Ints12 Integrator complex subunit 12 in Mus musculus

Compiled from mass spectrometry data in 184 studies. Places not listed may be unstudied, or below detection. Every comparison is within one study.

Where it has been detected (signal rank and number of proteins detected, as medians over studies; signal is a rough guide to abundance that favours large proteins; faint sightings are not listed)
  cortical GFP-negative cells	#1300 of 4700 (1 study)
  Pfa1 cells	#1300 of 4100 (1 study)
  intestinal crypts	#1400 of 4100 (1 study)
  MH22a cells	#1900 of 6300 (1 study)
  pancreatic epithelial cells	#1800 of 5400 (1 study)
  lymph node T cells	#2200 of 7000 (1 study)
  muscle stem cells	#2200 of 6900 (1 study)
  spinal cord neural stem cells	#2000 of 5400 (1 study)
  skeletal muscle	#2200 of 6100 (2 studies, 1700 to 2600)
  Hepa 1-6 cells	#1900 of 4500 (1 study)
  colon epithelial cells	#2500 of 6800 (3 studies, 2400 to 3000)
  BMA3.1A7 cells	#2300 of 5500 (1 study)
  blood progenitor cells	#2900 of 8300 (1 study)
  hepatocytes	#2700 of 7100 (2 studies, 1300 to 4000)
  ML-1 cells	#2700 of 7000 (1 study)
  pluripotent stem cells	#2700 of 7000 (1 study)
  embryo	#2500 of 5700 (1 study)
  microglia	#2700 of 6700 (4 studies, 2000 to 3900)
  head	#2600 of 5800 (1 study)
  embryo head	#2900 of 7400 (1 study)
  preCFU-E bone marrow progenitors	#2300 of 4400 (1 study)
  preMegE bone marrow progenitors	#2200 of 4200 (1 study)
  B16 cells	#2600 of 5600 (1 study)
  neuroblastoma tumor	#3300 of 8200 (2 studies, 2200 to 4300)
  MutuDC cells	#2900 of 6400 (1 study)
  marginal zone B cells	#2500 of 4900 (1 study)
  natural killer cells	#2500 of 4600 (1 study)
  splenic marginal zone B cells	#2500 of 4900 (1 study)
  J774A.1 cells	#2800 of 5900 (1 study)
  T cells	#2900 of 6100 (3 studies, 2700 to 3500)
  B cells	#3100 of 6800 (2 studies, 3000 to 3100)
  astrocytes	#3000 of 6200 (1 study)
  immortalized bone marrow-derived macrophages	#2500 of 4300 (4 studies, 1800 to 3300)
  mast cells	#3100 of 6600 (1 study)
  CD8+ T cells	#3100 of 6700 (11 studies, middle half 2700 to 3400)
  RAW264.7 cells	#2900 of 5700 (2 studies, 2700 to 3000)
  activated splenocytes	#2700 of 5000 (1 study)
  Th2 cells	#3200 of 7200 (2 studies, 2700 to 3800)
  embryonic stem cells	#2900 of 5600 (17 studies, middle half 2800 to 3200)
  pancreatic islets	#3500 of 8400 (3 studies, 1600 to 3700)
  CD4+ T cells	#3300 of 7100 (5 studies, 2300 to 3800)
  spermatogonia	#3000 of 5900 (2 studies, 2800 to 3200)
  hepatoma cells	#3700 of 8600 (1 study)
  Th17 cells	#3100 of 6000 (1 study)
  spermatocytes	#3400 of 7000 (1 study)
  bone marrow neutrophils	#2400 of 3400 (1 study)
  femur	#3300 of 6200 (1 study)
  KP-1 cells	#2500 of 3600 (1 study)
  C2C12 cells	#3600 of 7200 (1 study)
  round spermatids	#3600 of 7000 (1 study)
  peritoneal exudate cells	#2900 of 4700 (1 study)
  mIMCD-3 cells	#3100 of 5100 (2 studies, 3000 to 3100)
  paw skin	#3600 of 6900 (2 studies, 3000 to 4200)
  colon	#4100 of 8700 (2 studies, 3900 to 4300)
  neocortex	#3100 of 5100 (1 study)
  pancreatic cancer cells	#3700 of 7100 (1 study)
  cytotoxic T cells	#3600 of 6700 (4 studies, 3000 to 3700)
  thymus	#4000 of 8000 (1 study)
  LLC cells	#3300 of 5500 (1 study)
  glomerulus	#3800 of 7400 (2 studies, 3800 to 3900)
  tenocytes	#3600 of 6200 (1 study)
  spleen	#4100 of 8100 (4 studies, 1800 to 6000)
  pancreatic cancer organoids	#3300 of 5100 (1 study)
  posterior presomitic mesoderm	#4000 of 7400 (1 study)
  embryonic fibroblasts	#3900 of 6900 (9 studies, middle half 3700 to 5200)
  embryonic cerebral cortex	#3700 of 6200 (2 studies, 3300 to 4000)
  bone marrow-derived macrophages	#4100 of 7800 (3 studies, 3100 to 4100)
  AML12 cells	#3500 of 5600 (2 studies, 2500 to 4500)
  forearm bone	#3800 of 6400 (1 study)
  hematopoietic progenitor cells	#3800 of 6600 (1 study)
  colon epithelium (Mus musculus with Citrobacter rodentium)	#3800 of 6300 (1 study)
  activated B cells	#4200 of 7800 (2 studies, 3400 to 5000)
  pelvis	#3700 of 6100 (1 study)
  liver	#4000 of 7000 (9 studies, middle half 3500 to 4300)
  small cell lung cancer cells	#3600 of 5700 (1 study)
  testis	#4200 of 7800 (4 studies, 3900 to 6800)
  somites	#4200 of 7500 (1 study)
  gastruloids	#3600 of 5500 (1 study)
  anterior presomitic mesoderm	#4200 of 7500 (1 study)
  BV-2 cells	#4100 of 7100 (2 studies, 4100 to 4200)
  NIH-3T3 cells	#4000 of 6800 (1 study)
  fibroblasts	#4400 of 7900 (1 study)
  cortical neurons	#4200 of 7000 (2 studies, 2700 to 5700)
  spleen B cells	#3900 of 5900 (2 studies, 3400 to 4300)
  ovary	#4500 of 7900 (1 study)
  E0771 cells	#3900 of 6000 (1 study)
  Ba/F3 cells	#3800 of 5700 (1 study)
  splenic red pulp macrophages	#4100 of 6400 (1 study)
  CGR8 cells	#4000 of 6000 (1 study)
  intestine	#4600 of 7800 (2 studies, 4300 to 4900)
  retina	#4500 of 7300 (3 studies, 1200 to 5000)
  B16-F10 cells	#4500 of 7400 (1 study)
  kidney glomerulus	#5000 of 8800 (1 study)
  IMG microglial cells	#4700 of 7700 (2 studies, 4300 to 5100)
  podocytes	#4600 of 7400 (1 study)
  brain	#5400 of 9400 (3 studies, 5200 to 6800)
  spinal cord stem cell cultures	#4900 of 7700 (1 study)
  cortex	#4600 of 6700 (1 study)
  hippocampus	#4700 of 6800 (1 study)
  striatum	#5400 of 8800 (1 study)
  pancreas	#5200 of 7900 (1 study)
  kidney	#5400 of 8200 (3 studies, 4100 to 6300)
  intestinal epithelial cells	#5100 of 7300 (1 study)
  MIN6 cells	#5500 of 8300 (1 study)
  glomeruli	#6100 of 9700 (1 study)
  lung	#6000 of 9100 (2 studies, 5500 to 6500)

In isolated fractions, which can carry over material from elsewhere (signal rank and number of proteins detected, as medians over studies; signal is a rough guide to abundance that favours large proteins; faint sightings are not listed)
  C2C12 cells, nucleus	#590 of 5800 (1 study)
  embryonic stem cells, nucleus	#1100 of 6700 (1 study)
  pluripotent stem cells, chromatin	#1100 of 5600 (1 study)
  embryonic stem cells, chromatin	#1500 of 5400 (2 studies, 740 to 2200)

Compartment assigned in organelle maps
  nucleus, non-chromatin	E14TG2a cells
  nucleus	liver

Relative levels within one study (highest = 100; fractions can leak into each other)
  microglia 100, BV-2 cells 43, cultured microglia 11
  fractions of neural stem cells: nucleus 100, whole 35, cytosol 22

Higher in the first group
  8-cell embryo vs 4-cell embryo [mouse oocytes and preimplantation embryos]: quantified only in 8-cell (n=3)
  anti-IgM + anti-CD40 + IL-4 (40 h) vs naive [B cells purified from lymph nodes of adult C57BL/6 mice]: 1.5-fold (n=3)
  DSS colitis day 38 vs healthy [decellularized extracellular matrix of colon from mice]: quantified only in DSS day 38 (n=5)
  wild-type C. rodentium-attached cells (6 dpi) vs uninfected [EpCAM+ colonic epithelial cells sorted from distal colon of C57BL/6 mice]: 1.4-fold (n=3)
  CRM12 C. rodentium-attached cells (6 dpi) vs uninfected [EpCAM+ colonic epithelial cells sorted from distal colon of C57BL/6 mice]: 1.5-fold (n=3)
  Clpp knockout plus Lonp1 knockdown vs control [immortalized mouse embryonic fibroblasts]: quantified only in CLPP KO + LONP1 KD (n=3)
  Lonp1 siRNA knockdown vs non-targeting siRNA, both in Clpp knockout cells [immortalized mouse embryonic fibroblasts]: quantified only in CLPP KO + LONP1 KD (n=3)

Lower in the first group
  activated vs naive [primary B cells from mouse lymph nodes]: 1.6-fold (n=3)
  TLR9 ligand added vs none, in Rock1 knockout B cells stimulated with anti-IgM and anti-CD40 [splenic CD23+ B cells from mice, purified and stimulated in vitro]: 1.3-fold (n=4)
  NMDA-induced chemical LTD vs untreated [primary cortical neurons cultured from E16.5 C57BL/6 mouse embryos]: 1.5-fold (n=4)
  differentiated enterocyte-like state (Wnt inhibition with IWP-2) vs crypt-like state (Wnt stimulation with CHIR99021) [mini-gut organoids grown from mouse Lgr5+ intestinal stem cells in Matrigel]: 2.1-fold (n=3)
  differentiated (Wnt inhibition, IWP-2) vs crypt-like (Wnt stimulation, CHIR99021) [mini-gut organoids grown in Matrigel from mouse Lgr5+ intestinal stem cells]: 2.1-fold (n=3)
  4 weeks vs 1 week of age [kidney of C57BL/6J mice]: 2.3-fold (n=10)
  Slc33a1 knockout with empty vector vs Slc33a1 cDNA add-back [Slc33a1 knockout KPK mouse lung cancer cells]: 1.4-fold (n=3)
  late 1-cell embryo vs MII oocyte [mouse oocytes and preimplantation embryos]: quantified only in MII oocyte (n=3)
  postnatal day 5 vs day 2 [oocytes isolated from mouse ovaries]: 2.1-fold (n=6)
  early diplotene vs late pachytene spermatocytes [sorted male germ cells from mouse testis]: 1.7-fold (n=3)

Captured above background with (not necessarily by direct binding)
  MECP2 BioID pull-down vs luciferase BioID control [BioID streptavidin pull-downs from cultured mouse cortical neurons]: 3.1-fold (n=3)
  TAF3 reader-BASU pull-down vs nuclear BASU alone [streptavidin pull-downs of nuclear lysates from mouse embryonic stem cells expressing BASU-tagged constructs]: 8.6-fold (n=4)
  full-length ZFP57-TurboID pull-down vs TurboID alone [streptavidin pull-downs of biotinylated proteins from nuclei of mouse embryonic stem cells]: 2.5-fold (n=4)
  anti-PER2 immunoprecipitation vs IgG control, wild-type extract [immunoprecipitates from liver nuclear extracts of mice]: 2.2-fold (n=2)

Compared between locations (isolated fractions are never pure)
  nucleus vs whole cell input [mouse neural stem cells]: 2.6-fold higher (n=4)
  nucleus vs cytosol [mouse neural stem cells]: 4.1-fold higher (n=4)

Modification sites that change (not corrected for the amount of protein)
  S126 phosphorylation (Q9D168): 4OHT induction of cRAF-ErT2 (2 h) vs non-induced, both with DMSO [Erk1-knockout, Erk2-null mouse embryonic stem cells expressing analogue-sensitive Erk2 Q103A and inducible cRAF-ErT2]: 1.5-fold lower (n=3)
  S126 phosphorylation (Q9D168): 1-NM-PP1 vs DMSO pretreatment, both with 4OHT induction [Erk1-knockout, Erk2-null mouse embryonic stem cells expressing analogue-sensitive Erk2 Q103A and inducible cRAF-ErT2]: 1.4-fold higher (n=3)
  S127 phosphorylation (Q9D168): dexamethasone vs untreated, both unstimulated [mouse 3T3-L1 adipocytes differentiated in culture]: 1.7-fold higher (n=4)
  S127 phosphorylation (Q9D168): JAK2 V617F vs wild-type JAK2, both untreated [mouse Ba/F3 pro-B cells expressing JAK2]: 1.9-fold lower (n=4)
  S127 phosphorylation (Q9D168): quizartinib (24 h) vs untreated [mouse Ba/F3 cells expressing FLT3-ITD with the insertion in the juxtamembrane domain]: 1.8-fold higher (n=4)
  S127 phosphorylation (Q9D168): 72 h of epiblast-like cell induction vs untreated [mouse embryonic stem cells (E14TG2a) differentiated towards epiblast-like cells]: 1.8-fold lower (n=4)
  S127 phosphorylation (Q9D168): 4OHT induction of cRAF-ErT2 (2 h) vs non-induced, both with DMSO [Erk1-knockout, Erk2-null mouse embryonic stem cells expressing analogue-sensitive Erk2 Q103A and inducible cRAF-ErT2]: 1.5-fold lower (n=3)
  S127 phosphorylation (Q9D168): 1-NM-PP1 vs DMSO pretreatment, both with 4OHT induction [Erk1-knockout, Erk2-null mouse embryonic stem cells expressing analogue-sensitive Erk2 Q103A and inducible cRAF-ErT2]: 1.4-fold higher (n=3)
  S354 phosphorylation (Q9D168): BCNU and auranofin (2 h) vs untreated, both without insulin [3T3-L1 adipocytes differentiated in culture from fibroblasts]: 2.2-fold higher (n=4)
  S354 phosphorylation (Q9D168): insulin stimulation vs no insulin, both untreated [3T3-L1 adipocytes differentiated in culture from fibroblasts]: 2.1-fold higher (n=4)
  S354 phosphorylation (Q9D168): insulin (100 nM, 10 min) vs no insulin, in MPQ-treated cells [mouse 3T3-L1 adipocytes differentiated in culture]: 2.7-fold higher (n=4)
  S354 phosphorylation (Q9D168): HBSS starvation (1 h) vs fed DMEM, in ULK1-re-expressing cells [ULK1/ULK2 double knockout mouse embryonic fibroblasts]: 1.9-fold lower (n=5)
  S354 phosphorylation (Q9D168): pilocarpine-induced status epilepticus vs mock treatment, both 4 h after, diazepam given to both [hippocampus of adult male C57BL/6N mice]: 1.7-fold higher (n=4)
  S377 phosphorylation (Q9D168): ruxolitinib and EPO vs EPO alone, wild-type JAK2 [mouse Ba/F3 pro-B cells expressing JAK2]: 1.5-fold lower (n=4)
  S377 phosphorylation (Q9D168): Ybx1 shRNA knockdown vs non-targeting shRNA [mouse Ba/F3 pro-B cells expressing JAK2 V617F]: 1.6-fold lower (n=4)
  T133 phosphorylation (Q9D168): pilocarpine-induced status epilepticus vs mock treatment, both 4 h after, diazepam given to both [hippocampus of adult male C57BL/6N mice]: 1.4-fold lower (n=4)